Title: rsbT – Serine/threonine-protein kinase RsbT, Bacillus subtilis [P42411]

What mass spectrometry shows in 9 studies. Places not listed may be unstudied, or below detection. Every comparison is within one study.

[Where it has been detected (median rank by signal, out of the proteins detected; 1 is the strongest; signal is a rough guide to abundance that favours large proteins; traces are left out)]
  cultured cells [#670 of 1700 (6 studies, 550 to 900)]
  pellicle biofilm [#940 of 2500 (1 study)]
  spores and germinating cells [#850 of 1500 (1 study)]
  spores [#1200 of 1800 (1 study)]

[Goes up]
  3% ethanol (60 min) vs untreated, in rsbRA/rsbS stop-codon strain [Bacillus subtilis PY79 cells with stop codons in rsbRA and rsbS and deletion of other stressosome components]: 2.3× (n=3)
  30 min at 54 °C vs before heat shock, ymcA deletion [Bacillus subtilis cultures grown in LB medium at 37 °C]: 2.4× (n=3)
  60 min at 54 °C vs before heat shock, ymcA deletion [Bacillus subtilis cultures grown in LB medium at 37 °C]: 2.3× (n=3)
  20 h vs 8 h of biofilm growth [pellicle biofilm of Bacillus subtilis NCIB 3610]: 1.6× (n=3)
  32 h vs 8 h of biofilm growth [pellicle biofilm of Bacillus subtilis NCIB 3610]: 1.6× (n=3)

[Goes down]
  stressosome component deletion vs wild type, untreated [Bacillus subtilis PY79 cells with clean deletion of rsbRA-rsbS and all other stressosome components vs Bacillus subtilis PY79 wild-type cells]: quantified only in WT untreated (n=3)
  rsbRA and rsbS stop codons with other stressosome component deletions vs wild type, untreated [Bacillus subtilis PY79 cells with stop codons in rsbRA and rsbS and deletion of other stressosome components vs Bacillus subtilis PY79 wild-type cells]: 17× (n=3)